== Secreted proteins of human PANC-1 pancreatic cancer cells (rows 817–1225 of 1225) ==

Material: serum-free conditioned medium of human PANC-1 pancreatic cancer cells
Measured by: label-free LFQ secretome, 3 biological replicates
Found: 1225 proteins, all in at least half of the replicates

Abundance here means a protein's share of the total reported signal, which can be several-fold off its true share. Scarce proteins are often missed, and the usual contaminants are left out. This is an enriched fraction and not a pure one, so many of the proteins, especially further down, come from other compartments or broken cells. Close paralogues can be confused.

rank,gene_name,protein_id,share (ppm),detected_in,usual_location
817,TYRO3,Q06418,36,3/3,cell membrane
818,ABCA8,O94911,36,3/3,cell membrane and basolateral cell membrane
819,SRSF6,Q13247,36,3/3,nucleus
820,GLO1,Q04760,36,3/3,
821,EIF3C/EIF3CL,Q99613,36,3/3,cytoplasm
822,CCN2,P29279,36,3/3,secreted and extracellular space
823,RANBP1,P43487,36,3/3,
824,CELSR1,Q9NYQ6,35,3/3,cell membrane
825,PKP1,Q13835,35,3/3,cell junction and desmosome
826,AHSA1,O95433,35,3/3,cytoplasm and cytosol
827,EDIL3,O43854,35,3/3,secreted
828,CLIC4,Q9Y696,35,3/3,cytoplasm and cytoskeleton
829,RPS21,P63220,35,3/3,cytoplasm and cytosol
830,RPLP0P6/RPLP0,Q8NHW5,34,3/3,
831,SEPTIN7,Q16181,34,3/3,cytoplasm and chromosome
832,H1-5,P16401,34,3/3,nucleus and chromosome
833,PCDH18,Q9HCL0,34,3/3,cell membrane
834,GALNT4,Q8N4A0,34,3/3,Golgi
835,NUDT21,O43809,34,3/3,nucleus and cytoplasm
836,MMP9,P14780,33,3/3,secreted and extracellular space
837,MDH2,P40926,33,3/3,mitochondrion
838,SLC38A2,Q96QD8,33,3/3,cell membrane
839,UGGT1,Q9NYU2,33,3/3,endoplasmic reticulum
840,PSMA6,P60900,33,3/3,cytoplasm and nucleus
841,LASP1,Q14847,33,3/3,cytoplasm and cell cortex
842,NARS1,O43776,32,3/3,cytoplasm
843,ARSK,Q6UWY0,32,3/3,secreted and lysosome
844,KPNA2,P52292,32,3/3,cytoplasm and nucleus
845,M0QYT0,M0QYT0,32,3/3,
846,NUDT3,O95989,31,3/3,cytoplasm and nucleus
847,INHBB,P09529,31,3/3,secreted
848,DYNC1LI1,Q9Y6G9,31,3/3,cytoplasm and chromosome
849,EIF3I,Q13347,31,3/3,cytoplasm
850,PAICS,P22234,30,3/3,
851,OTUB1,Q96FW1,30,3/3,cytoplasm
852,RPL12,P30050,30,3/3,cytoplasm
853,YWHAH,Q04917,30,3/3,
854,CTSO,P43234,30,3/3,lysosome
855,ARCN1,P48444,30,3/3,cytoplasm and Golgi
856,GMFB,P60983,30,3/3,
857,DCTN2,Q13561,30,3/3,cytoplasm and cytoskeleton
858,SRSF2,Q01130,30,3/3,nucleus and nucleoplasm
859,G3BP1,Q13283,30,3/3,cytoplasm and cytosol
860,CCDC80,Q76M96,30,3/3,secreted and extracellular space
861,SLC7A5,Q01650,30,3/3,apical cell membrane and cell membrane
862,LRRC4B,Q9NT99,30,3/3,membrane and presynaptic cell membrane
863,ACOT7,O00154,29,3/3,cytoplasm and cytosol
864,DBN1,Q16643,29,3/3,cytoplasm and cell projection
865,SCP2,P22307,29,3/3,peroxisome and cytoplasm
866,SGTA,O43765,29,3/3,cytoplasm and nucleus
867,H1-4/H1-2/H1-3,P10412,29,3/3,nucleus and chromosome
868,SDCBP,O00560,29,3/3,cell junction and focal adhesion
869,HMGN1,P05114,29,3/3,nucleus and cytoplasm
870,PDGFRA,P16234,28,2/3,cell membrane and cell projection
871,PRPF40A,O75400,28,3/3,nucleus
872,PCNA,P12004,28,3/3,nucleus
873,SUPT5H,O00267,28,3/3,nucleus
874,SGSH,P51688,28,3/3,lysosome
875,PREP,P48147,28,3/3,cytoplasm
876,PYGB,P11216,28,3/3,
877,PSME2,Q9UL46,28,3/3,
878,GDI1,P31150,28,3/3,cytoplasm and Golgi
879,CD82,P27701,27,3/3,cell membrane and cytoplasmic vesicle
880,CPSF6,Q16630,27,3/3,nucleus and nucleoplasm
881,SUPT16H,Q9Y5B9,27,3/3,nucleus and chromosome
882,IGSF8,Q969P0,27,3/3,cell membrane
883,IL27RA,Q6UWB1,27,3/3,membrane
884,SNRPD3,P62318,27,3/3,cytoplasm and cytosol
885,ITGA6,P23229,27,3/3,cell membrane
886,IMPA1,P29218,27,3/3,cytoplasm
887,HFE,Q30201,27,3/3,cell membrane
888,BUB3,O43684,27,3/3,nucleus and chromosome
889,LRIG2,O94898,26,3/3,cell membrane and cytoplasm
890,TUBB3,Q13509,26,3/3,cytoplasm and cytoskeleton
891,MATN3,O15232,26,3/3,secreted
892,PRP4K,Q13523,26,3/3,nucleus and chromosome
893,U2SURP,O15042,26,3/3,nucleus
894,RPA1,P27694,26,3/3,nucleus and pml body
895,P3H2,Q8IVL5,26,3/3,endoplasmic reticulum and sarcoplasmic reticulum
896,U2AF2,P26368,26,3/3,nucleus
897,CNTNAP3/CNTNAP3B,Q9BZ76,26,3/3,cell membrane and secreted
898,SUB1,P53999,26,3/3,nucleus
899,HMGN2,P05204,26,3/3,nucleus and cytoplasm
900,ADCK1,Q86TW2,26,3/3,mitochondrion
901,ILF3,Q12906,25,3/3,nucleus and nucleolus
902,LCN2,P80188,25,3/3,secreted and cytoplasmic granule lumen
903,H2AC6/H2AC25/H2AC4,Q93077,25,3/3,nucleus and chromosome
904,PFDN5,Q99471,25,3/3,nucleus and cytoplasm
905,SRSF3,P84103,25,3/3,nucleus and cytoplasm
906,GSPT1/GSPT2,P15170,25,3/3,
907,AIFM1,O95831,25,3/3,mitochondrion and cytoplasm
908,PSMA2,P25787,25,3/3,cytoplasm and nucleus
909,HNRNPU,Q00839,25,3/3,nucleus and chromosome
910,HSP90AB2P,Q58FF8,25,3/3,cytoplasm
911,RPS3,P23396,25,3/3,cytoplasm and nucleus
912,GALNT5,Q7Z7M9,24,3/3,Golgi
913,RGS10,O43665,24,3/3,cytoplasm and cytosol
914,PITPNB,P48739,24,3/3,Golgi and endoplasmic reticulum
915,RPL11,P62913,24,3/3,nucleus and nucleolus
916,CBX1,P83916,24,3/3,nucleus
917,SET/SETSIP,Q01105,24,3/3,cytoplasm and cytosol
918,CPOX,P36551,24,3/3,mitochondrion
919,ST3GAL4,Q11206,24,3/3,Golgi and secreted
920,IDH1,O75874,23,3/3,cytoplasm and cytosol
921,EIF2S1,P05198,23,3/3,cytoplasm and stress granule
922,STAM/STAM2,Q92783,23,3/3,cytoplasm and early endosome membrane
923,RTN4RL1,Q86UN2,23,3/3,cell membrane and membrane raft
924,TIPRL,O75663,23,3/3,cytoplasm
925,AHCY,P23526,23,3/3,cytoplasm and melanosome
926,CNN2,Q99439,23,3/3,
927,RNASE4,P34096,23,3/3,secreted
928,GOLM2,Q6P4E1,23,3/3,membrane
929,PSMB3,P49720,23,3/3,cytoplasm and nucleus
930,KIAA1549,Q9HCM3,23,3/3,membrane and cell projection
931,GPR180,Q86V85,22,3/3,membrane
932,LRPAP1,P30533,22,3/3,rough endoplasmic reticulum lumen and endoplasmic reticulum
933,CTPS1,P17812,22,3/3,cytoplasm and cytosol
934,NHERF2,Q15599,22,3/3,endomembrane system and nucleus
935,RTF1,Q92541,22,3/3,nucleus and nucleoplasm
936,SHTN1,A0MZ66,22,3/3,perikaryon and cell projection
937,HCFC1,P51610,22,3/3,cytoplasm and nucleus
938,HNRNPF,P52597,22,3/3,nucleus and nucleoplasm
939,ACTL6A,O96019,22,3/3,nucleus
940,RO60,P10155,22,3/3,cytoplasm
941,ACAA2,P42765,21,3/3,mitochondrion
942,LRRC15,Q8TF66,21,3/3,cell membrane
943,CDH18,Q13634,21,3/3,cell membrane
944,PIN4,Q9Y237,21,3/3,nucleus and nucleolus
945,SLIT3,O75094,21,3/3,secreted
946,RPA2,P15927,21,3/3,nucleus and pml body
947,PHPT1,Q9NRX4,21,3/3,cytoplasm
948,RPL22,P35268,21,3/3,cytoplasm
949,HMGN4,O00479,21,3/3,nucleus
950,CKB,P12277,20,3/3,cytoplasm and cytosol
951,OLA1,Q9NTK5,20,3/3,cytoplasm and nucleus
952,VCAN,P13611,20,3/3,secreted and extracellular space
953,ABCE1,P61221,20,3/3,cytoplasm and mitochondrion
954,TPST1,O60507,20,3/3,Golgi
955,YWHAQ,P27348,20,3/3,cytoplasm
956,SLK,Q9H2G2,20,3/3,cytoplasm
957,HSD17B12,Q53GQ0,20,3/3,endoplasmic reticulum
958,SQSTM1,Q13501,20,3/3,cytoplasmic vesicle and autophagosome
959,ANP32B,Q92688,20,3/3,nucleus and cytoplasm
960,PPP5C,P53041,20,3/3,nucleus and cytoplasm
961,SLC4A7,Q9Y6M7,20,3/3,basolateral cell membrane and apical cell membrane
962,HSPA9,P38646,20,3/3,mitochondrion and nucleus
963,METAP2,P50579,20,3/3,cytoplasm
964,HNRNPR,O43390,20,3/3,nucleus and microsome
965,DARS1,P14868,19,3/3,cytoplasm and cytosol
966,HNRNPM,P52272,19,3/3,nucleus and nucleolus
967,ERAP2,Q6P179,19,3/3,endoplasmic reticulum
968,NCSTN,Q92542,19,3/3,membrane and cytoplasmic vesicle membrane
969,CFL2,Q9Y281,19,3/3,nucleus and cytoplasm
970,ZNF207,O43670,19,3/3,nucleus and chromosome
971,FAS,P25445,19,2/3,cell membrane and membrane raft
972,TMED10,P49755,19,3/3,endoplasmic reticulum and Golgi
973,NRG1,Q02297,19,3/3,cell membrane and secreted
974,MOB1B/MOB1A,Q7L9L4,19,3/3,cytoplasm and nucleus
975,RPS8,P62241,19,3/3,cytoplasm and membrane
976,CTSH,P09668,19,3/3,lysosome
977,LGALS8,O00214,19,3/3,cytoplasmic vesicle and cytoplasm
978,ARPC3,O15145,19,3/3,cytoplasm and cytoskeleton
979,RAE1,P78406,18,3/3,cytoplasm and nucleus
980,GLOD4,Q9HC38,18,3/3,mitochondrion
981,DNAJC10,Q8IXB1,18,3/3,endoplasmic reticulum
982,ILF2,Q12905,18,3/3,nucleus and nucleolus
983,ITSN1,Q15811,18,3/3,endomembrane system and synapse
984,PSMA4,P25789,18,3/3,cytoplasm and nucleus
985,PBDC1,Q9BVG4,18,3/3,
986,MAN1A2,O60476,18,3/3,Golgi
987,RTN4,Q9NQC3,18,3/3,endoplasmic reticulum and cell membrane
988,USO1,O60763,18,3/3,cytoplasm and cytosol
989,ACBD3,Q9H3P7,18,3/3,Golgi and mitochondrion
990,MAP1B,P46821,18,3/3,cytoplasm and cytoskeleton
991,CORO1C,Q9ULV4,18,3/3,cell membrane and cell projection
992,RPS25,P62851,18,3/3,cytoplasm
993,LTA4H,P09960,18,3/3,cytoplasm
994,ADAM19,Q9H013,18,3/3,membrane
995,CAPNS1,P04632,18,3/3,cytoplasm and cell membrane
996,PPM1G,O15355,18,3/3,cytoplasm and membrane
997,POMGNT1,Q8WZA1,18,3/3,Golgi
998,FUS,P35637,17,3/3,nucleus
999,QARS1,P47897,17,3/3,cytoplasm and cytosol
1000,DNAJC9,Q8WXX5,17,3/3,nucleus and cytoplasm
1001,FAF1,Q9UNN5,17,3/3,nucleus
1002,RPN1,P04843,17,3/3,endoplasmic reticulum and melanosome
1003,NOTCH1,P46531,17,3/3,cell membrane and late endosome membrane
1004,PPL,O60437,17,3/3,cell junction and desmosome
1005,LUC7L3,O95232,17,3/3,nucleus
1006,GART,P22102,17,3/3,
1007,CRLF1,O75462,17,3/3,secreted
1008,KIAA1143,Q96AT1,17,3/3,
1009,SCRN1,Q12765,17,3/3,cytoplasm
1010,USP7,Q93009,17,3/3,nucleus and cytoplasm
1011,SUCO,Q9UBS9,16,3/3,rough endoplasmic reticulum membrane
1012,SRA1,Q9HD15,16,3/3,nucleus and cytoplasm
1013,NUDT5,Q9UKK9,16,3/3,nucleus
1014,MCM2,P49736,16,3/3,nucleus and chromosome
1015,CRELD2,Q6UXH1,16,3/3,endoplasmic reticulum
1016,UGDH,O60701,16,3/3,
1017,TCOF1,Q13428,16,3/3,nucleus and nucleolus
1018,CAPN1,P07384,16,3/3,cytoplasm and cell membrane
1019,STAU1,O95793,16,3/3,cytoplasm and rough endoplasmic reticulum
1020,SFRP1,Q8N474,16,3/3,secreted
1021,ADGRL2,O95490,16,3/3,postsynaptic cell membrane
1022,CAP2,P40123,16,3/3,cell membrane
1023,TPD52L2,O43399,16,3/3,
1024,GALNT18,Q6P9A2,16,3/3,Golgi
1025,NPLOC4,Q8TAT6,16,3/3,cytoplasm and cytosol
1026,EEA1,Q15075,16,3/3,cytoplasm and early endosome membrane
1027,TMA7,Q9Y2S6,15,3/3,
1028,FKBP3,Q00688,15,3/3,nucleus
1029,PLXNA3,P51805,15,3/3,cell membrane
1030,MKI67,P46013,15,3/3,chromosome and nucleus
1031,RPLP2,P05387,15,3/3,
1032,DDR2,Q16832,15,3/3,cell membrane
1033,GMPS,P49915,15,3/3,cytoplasm and cytosol
1034,ERVMER34-1,Q9H9K5,15,3/3,cell membrane and secreted
1035,ITFG1,Q8TB96,15,3/3,secreted and membrane
1036,STAMBP,O95630,15,3/3,nucleus and membrane
1037,CD2AP,Q9Y5K6,15,3/3,cytoplasm and cytoskeleton
1038,ESD,P10768,15,2/3,cytoplasm and cytoplasmic vesicle
1039,SNED1,Q8TER0,14,3/3,secreted and extracellular space
1040,RNPEP,Q9H4A4,14,3/3,secreted
1041,VPS35,Q96QK1,14,3/3,cytoplasm and membrane
1042,SF1,Q15637,14,3/3,nucleus
1043,GNAI2,P04899,14,3/3,cytoplasm and cytoskeleton
1044,TP53BP1,Q12888,14,3/3,nucleus and chromosome
1045,CHORDC1,Q9UHD1,14,3/3,
1046,PFDN6,O15212,14,3/3,
1047,CD99L2,Q8TCZ2,14,3/3,cell membrane and cell junction
1048,MAGOH/MAGOHB,P61326,14,3/3,nucleus and cytoplasm
1049,CRKL,P46109,14,3/3,
1050,RPL10A,P62906,14,3/3,cytoplasm
1051,TSN,Q15631,14,3/3,cytoplasm and nucleus
1052,HAPLN1,P10915,13,3/3,secreted and extracellular space
1053,PSMA3,P25788,13,3/3,cytoplasm and nucleus
1054,PDGFD,Q9GZP0,13,3/3,secreted
1055,CNDP2,Q96KP4,13,3/3,cytoplasm
1056,DPY30,Q9C005,13,3/3,nucleus and Golgi
1057,SNRPG/SNRPGP15,P62308,13,3/3,cytoplasm and cytosol
1058,PTPRA,P18433,13,2/3,cell membrane and cell junction
1059,RABL6,Q3YEC7,13,3/3,cytoplasm and nucleus
1060,DEK,P35659,13,3/3,nucleus
1061,SMS,P52788,13,3/3,
1062,PSMA5,P28066,13,3/3,cytoplasm and nucleus
1063,SOD1,P00441,13,3/3,cytoplasm and nucleus
1064,PTPRG,P23470,13,3/3,membrane
1065,EFCAB14,O75071,12,3/3,
1066,BOLA2,Q9H3K6,12,2/3,cytoplasm and nucleus
1067,PFDN4,Q9NQP4,12,3/3,nucleus and cytoplasm
1068,WDR48,Q8TAF3,12,3/3,nucleus and cytoplasm
1069,PRKAR2A,P13861,12,3/3,cytoplasm and cell membrane
1070,EIF3A,Q14152,12,3/3,cytoplasm
1071,SPPL2A,Q8TCT8,12,3/3,late endosome membrane and lysosome
1072,MPZL1,O95297,12,3/3,membrane
1073,NT5C2,P49902,12,3/3,cytoplasm and cytosol
1074,MUC5AC,P98088,12,3/3,secreted
1075,CEMIP2,Q9UHN6,12,3/3,cell membrane
1076,SAFB2,Q14151,12,3/3,cytoplasm and nucleus
1077,YTHDF1/YTHDF2/YTHDF3,Q9BYJ9,12,3/3,cytoplasm and p-body
1078,IPO5,O00410,12,3/3,cytoplasm and nucleus
1079,EIF1AX/EIF1AY,P47813,12,3/3,cytoplasm
1080,SH3GLB1,Q9Y371,12,3/3,cytoplasm and Golgi
1081,B4GALT2,O60909,12,3/3,Golgi
1082,CHAF1B,Q13112,12,3/3,nucleus and cytoplasm
1083,P4HA1,P13674,12,3/3,endoplasmic reticulum
1084,RRP9,O43818,12,3/3,nucleus and nucleolus
1085,DYNC1I2,E9PGG1,12,3/3,
1086,RPS3A,P61247,12,3/3,cytoplasm and nucleus
1087,EEF1A2,Q05639,11,3/3,endoplasmic reticulum
1088,SF3B3,Q15393,11,3/3,nucleus
1089,NCEH1,Q6PIU2,11,3/3,cell membrane and microsome
1090,XPO1,O14980,11,3/3,cytoplasm and nucleus
1091,EFHD2,Q96C19,11,3/3,membrane raft
1092,SEMA4G,Q9NTN9,11,3/3,cell membrane
1093,GSS,P48637,11,3/3,
1094,CKAP5,Q14008,11,3/3,cytoplasm and cytoskeleton
1095,EWSR1,Q01844,11,3/3,nucleus and cytoplasm
1096,ST3GAL5,Q9UNP4,11,3/3,Golgi
1097,SMARCC2,Q8TAQ2,11,3/3,nucleus
1098,DBI,P07108,11,2/3,endoplasmic reticulum and Golgi
1099,NEDD8,Q15843,11,3/3,nucleus
1100,NRCAM,Q92823,11,3/3,cell membrane and cell projection
1101,PPP3CA/PPP3CC/PPP3CB,Q08209,10,3/3,cytoplasm and cell membrane
1102,LRP5,O75197,10,3/3,membrane and endoplasmic reticulum
1103,HNRNPH3,P31942,10,3/3,nucleus
1104,SEL1L,Q9UBV2,10,3/3,endoplasmic reticulum
1105,ISOC1,Q96CN7,10,3/3,
1106,PSMB2,P49721,10,3/3,cytoplasm and nucleus
1107,CGREF1,Q99674,10,3/3,secreted
1108,PSME3,P61289,10,3/3,nucleus and cytoplasm
1109,AHNAK,Q09666,10,3/3,nucleus
1110,DYNLL1,P63167,10,3/3,cytoplasm and cytoskeleton
1111,BMP8A/BMP8B,Q7Z5Y6,10,3/3,secreted
1112,CRYBG1,Q9Y4K1,9.9,3/3,
1113,RANBP3,Q9H6Z4,9.8,3/3,cytoplasm and nucleus
1114,B4GALNT4,Q76KP1,9.8,3/3,Golgi
1115,CDK1,P06493,9.7,3/3,nucleus and cytoplasm
1116,SEPTIN2,Q15019,9.7,3/3,cytoplasm and cytoskeleton
1117,POGLUT1,Q8NBL1,9.6,3/3,endoplasmic reticulum
1118,PSMD1,Q99460,9.6,3/3,
1119,TIAL1/TIA1,Q01085,9.5,3/3,nucleus and cytoplasm
1120,AKAP8L,Q9ULX6,9.5,3/3,nucleus and pml body
1121,ERP29,P30040,9.5,3/3,endoplasmic reticulum and melanosome
1122,B4GALT7,Q9UBV7,9.5,3/3,Golgi
1123,HPRT1,P00492,9.2,3/3,cytoplasm
1124,SPAG9,O60271,9.1,3/3,cytoplasm and perinuclear region
1125,PSME1,Q06323,8.9,3/3,
1126,FGFR3,P22607,8.8,3/3,cell membrane and cytoplasmic vesicle
1127,PACSIN2,Q9UNF0,8.8,3/3,cytoplasm and cytoskeleton
1128,COLGALT1,Q8NBJ5,8.7,3/3,endoplasmic reticulum
1129,VAT1,Q99536,8.7,3/3,cytoplasm and mitochondrion
1130,GOLGB1,Q14789,8.6,3/3,Golgi
1131,COPG1,Q9Y678,8.4,2/3,cytoplasm and Golgi
1132,CYRIB,Q9NUQ9,8.4,3/3,membrane and mitochondrion
1133,COL26A1/COL9A1,Q96A83,8.4,3/3,secreted and extracellular space
1134,CRK,P46108,8.4,3/3,cytoplasm and cell membrane
1135,GPC6,Q9Y625,8.4,3/3,cell membrane and secreted
1136,ACSL4/ACSL3,O60488,8.3,3/3,mitochondrion and peroxisome
1137,IMPDH2,P12268,8.3,3/3,cytoplasm and nucleus
1138,HLA-B,P01889,8.3,3/3,cell membrane and endoplasmic reticulum
1139,LRRFIP2,Q9Y608,8.2,3/3,
1140,NRBP1,Q9UHY1,8.1,3/3,cytoplasm and cell cortex
1141,DDX17,Q92841,8,3/3,nucleus and nucleolus
1142,EIF4E,P06730,8,3/3,cytoplasm and p-body
1143,AMY1A,P04745,7.9,3/3,
1144,PSMD2,Q13200,7.9,3/3,
1145,RMDN1,Q96DB5,7.9,3/3,cytoplasm and cytoskeleton
1146,GOLGA4,Q13439,7.8,3/3,cytoplasm and Golgi
1147,PEPD,P12955,7.8,3/3,
1148,TNFRSF10D,Q9UBN6,7.7,2/3,membrane
1149,PURA,Q00577,7.6,3/3,nucleus
1150,HSPBP1,Q9NZL4,7.5,3/3,
1151,HARS1,P12081,7.5,3/3,cytoplasm
1152,XRN2,Q9H0D6,7.5,3/3,nucleus and nucleolus
1153,DDX21,Q9NR30,7.4,3/3,nucleus and nucleolus
1154,PRSS22,Q9GZN4,7.3,2/3,secreted
1155,TMEM248,Q9NWD8,7.3,3/3,membrane
1156,RPL35,P42766,7.2,3/3,cytoplasm
1157,SF3A3,Q12874,7.2,3/3,nucleus
1158,MAGED2,Q9UNF1,7.2,3/3,
1159,CHMP3,Q9Y3E7,7.1,3/3,cytoplasm and cytosol
1160,NPTN,Q9Y639,7.1,3/3,cell membrane and postsynaptic density
1161,AHNAK2,Q8IVF2,6.9,3/3,nucleus
1162,RPL19,P84098,6.9,3/3,cytoplasm
1163,SWAP70,Q9UH65,6.8,3/3,cytoplasm and cell membrane
1164,ACE,P12821,6.8,3/3,cell membrane and cytoplasm
1165,RBM12,Q9NTZ6,6.8,3/3,nucleus
1166,TENM3,Q9P273,6.8,2/3,cell membrane and cell projection
1167,RBM15,Q96T37,6.8,3/3,nucleus and nucleoplasm
1168,RPS15A,P62244,6.6,3/3,cytoplasm and nucleus
1169,RAB14,P61106,6.4,2/3,recycling endosome and early endosome membrane
1170,NAP1L4,Q99733,6.4,2/3,nucleus and cytoplasm
1171,KIF5B,P33176,6.1,3/3,cytoplasm and cytoskeleton
1172,DRG1,Q9Y295,6,3/3,nucleus and cytoplasm
1173,VARS1,P26640,5.9,3/3,
1174,SH3KBP1,Q96B97,5.9,3/3,cytoplasm and cytoskeleton
1175,DDAH1,O94760,5.9,3/3,
1176,GRB2,P62993,5.9,3/3,nucleus and cytoplasm
1177,SPARC,P09486,5.7,2/3,secreted and extracellular space
1178,TPD52,P55327,5.7,3/3,
1179,POSTN,Q15063,5.7,3/3,Golgi and secreted
1180,PCOLCE,Q15113,5.7,2/3,secreted
1181,APIP,Q96GX9,5.6,2/3,cytoplasm
1182,EIF3D,O15371,5.6,3/3,cytoplasm
1183,HNRNPA3,P51991,5.5,3/3,nucleus
1184,TCHH,Q07283,5.5,3/3,
1185,SLC9A1,P19634,5.5,2/3,cell membrane and basolateral cell membrane
1186,MCM3,P25205,5.2,3/3,nucleus and chromosome
1187,TACC2,O95359,5.2,3/3,cytoplasm and nucleus
1188,GLB1L,Q6UWU2,5.2,3/3,secreted
1189,EIF3H,O15372,5.1,3/3,cytoplasm
1190,ANO6,Q4KMQ2,5.1,3/3,cell membrane
1191,TNKS1BP1,Q9C0C2,4.9,3/3,nucleus and cytoplasm
1192,C1RL,Q9NZP8,4.6,3/3,secreted
1193,FTH1,P02794,4.6,3/3,cytoplasm and lysosome
1194,SRM,P19623,4.6,2/3,
1195,ITGB4,P16144,4.5,3/3,cell membrane and cell junction
1196,AKT2,P31751,4.4,3/3,cytoplasm and nucleus
1197,TPSAB1/TPSB2/TPSD1,Q15661,4.4,3/3,secreted
1198,PSMD6,Q15008,4.4,3/3,
1199,PCDH20,Q8N6Y1,4.2,3/3,cell membrane
1200,EMC1,Q8N766,4.1,3/3,endoplasmic reticulum
1201,USP15,Q9Y4E8,4,3/3,cytoplasm and nucleus
1202,SRPRA,P08240,3.8,3/3,endoplasmic reticulum
1203,AZGP1,P25311,3.8,3/3,secreted
1204,NDST2,P52849,3.6,3/3,Golgi
1205,THBS3,P49746,3.5,3/3,
1206,SNX2,O60749,3.5,2/3,early endosome membrane and cell projection
1207,COTL1,Q14019,3.3,3/3,cytoplasm and cytoskeleton
1208,CDC42,P60953,3.3,3/3,cell membrane and cytoplasm
1209,MCM7,P33993,3.2,3/3,nucleus and chromosome
1210,LYAR,Q9NX58,3.1,3/3,nucleus and nucleolus
1211,COL1A2,P08123,3,2/3,secreted and extracellular space
1212,PODXL2,Q9NZ53,3,3/3,membrane
1213,MST1R,Q04912,3,2/3,membrane
1214,GLCE,O94923,3,3/3,Golgi
1215,GAS6,Q14393,2.9,2/3,secreted
1216,RPS7,P62081,2.7,3/3,cytoplasm and cytoskeleton
1217,SARS1,P49591,2.7,3/3,cytoplasm and nucleus
1218,ESAM,Q96AP7,2.5,2/3,cell junction and adherens junction
1219,PRKACB/PRKACA,P22694,2.3,3/3,cytoplasm and cell membrane
1220,SPR,P35270,2.3,3/3,cytoplasm
1221,LRRC59,Q96AG4,2.1,3/3,microsome membrane and endoplasmic reticulum
1222,LRP4,O75096,2.1,3/3,cell membrane
1223,HGS,O14964,1.9,2/3,cytoplasm and early endosome membrane
1224,FARSA,Q9Y285,1.8,3/3,cytoplasm
1225,SF3B2,Q13435,1.3,2/3,nucleus